## Collagen alpha-1(I) chain preproprotein (COL1A1) in Sus scrofa

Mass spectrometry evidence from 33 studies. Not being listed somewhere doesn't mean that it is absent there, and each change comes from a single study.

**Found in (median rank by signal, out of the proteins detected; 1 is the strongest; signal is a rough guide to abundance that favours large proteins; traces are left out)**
  artery: #6 of 2100 (1 study)
  lung: #12 of 4600 (1 study)
  breast: #9 of 2200 (1 study)
  longissimus dorsi muscle: #17 of 5100 (1 study)
  cartilage: #2 of 54 (1 study)
  endometrium: #37 of 5100 (1 study)
  small intestine submucosa: #31 of 1300 (1 study)
  pancreas: #100 of 6500 (2 studies, 66 to 140)
  lung lower lobe: #81 of 3200 (1 study)
  fermented sausage (Sus scrofa with Lactococcus lactis): #76 of 1900 (1 study)
  vocal fold: #74 of 1600 (1 study)
  lung upper lobe: #100 of 2900 (1 study)
  granulosa cells: #110 of 3100 (1 study)
  anterior pituitary cells: #170 of 6400 (1 study)
  articular cartilage: #68 of 520 (1 study)
  heart left ventricle: #180 of 2400 (2 studies, 100 to 260)
  skeletal muscle: #110 of 780 (1 study)
  lung: #300 of 4200 (2 studies, 91 to 510)
  cerebrospinal fluid: #130 of 740 (1 study)
  skeletal muscle: #210 of 1900 (2 studies, 72 to 360)
  stomach fundus: #280 of 2400 (1 study)
  heart: #320 of 2400 (1 study)
  liver: #670 of 3700 (2 studies, 100 to 1200)
  blood plasma: #450 of 1000 (1 study)
  kidney: #920 of 3300 (1 study)
  heart: #650 of 1400 (1 study)
  airway leukocytes: #880 of 2400 (1 study)
  pituitary gland: #2100 of 6400 (1 study)
  proximal colon: #1700 of 3500 (1 study)
  caudate nucleus: #2800 of 5100 (1 study)

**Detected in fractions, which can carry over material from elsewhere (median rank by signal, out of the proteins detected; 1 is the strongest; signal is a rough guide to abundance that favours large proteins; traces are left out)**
  breast, decellularized extracellular matrix: #1 of 1300 (1 study)
  artery, decellularized extracellular matrix: #2 of 2400 (1 study)
  adrenal cortex, extracellular matrix: #1 of 66 (1 study)
  skin, decellularized extracellular matrix: #1 of 22 (1 study)
  small intestine, extracellular matrix: #8 of 700 (1 study)
  esophagus, decellularized extracellular matrix: #6 of 93 (1 study)
  stomach, extracellular matrix: #18 of 560 (1 study)
  heart, extracellular matrix: #20 of 530 (1 study)
  small intestine, decellularized extracellular matrix: #44 of 320 (1 study)
  stomach, decellularized extracellular matrix: #43 of 190 (1 study)
  blood plasma, depleted of abundant proteins: #300 of 1100 (1 study)

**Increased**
  blood plasma of female Yorkshire pigs depleted of abundant proteins, 36 h into the experiment; abdominal sepsis with early APRV vs sham laparotomy: 1.7× (n=4)

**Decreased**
  backfat of Ningxiang barrow pigs; 240 days vs 60 days of age: 1.6× (n=3)
  longissimus dorsi muscle of large-body Lijiang pigs; 6 months vs 0 months old, large-body Lijiang pigs: 4.2× (n=3)
  longissimus dorsi muscle of small-body Lijiang pigs; 6 months vs 0 months old, small-body Lijiang pigs: 15× (n=3)